**Pseudomonas putida ctpA – Carboxy-terminal-processing protease**

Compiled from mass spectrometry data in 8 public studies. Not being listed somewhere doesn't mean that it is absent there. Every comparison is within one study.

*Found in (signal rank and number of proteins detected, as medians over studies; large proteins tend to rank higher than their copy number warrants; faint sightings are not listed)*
* cultured cells	rank 520 of 2100 (8 studies, middle half 460 to 610)

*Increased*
* CRISPRi PP_0814+PP_0815+PP_1506 vs control strain [Pseudomonas putida KT2440 CRISPRi strains engineered for isoprenol production]: 1.5-fold (n=3)

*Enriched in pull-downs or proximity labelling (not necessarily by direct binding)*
* PQQ2 probe vs native PQQ [Pseudomonas putida KT2440 cells labeled in situ and enriched on streptavidin]: 2.1-fold (n=4)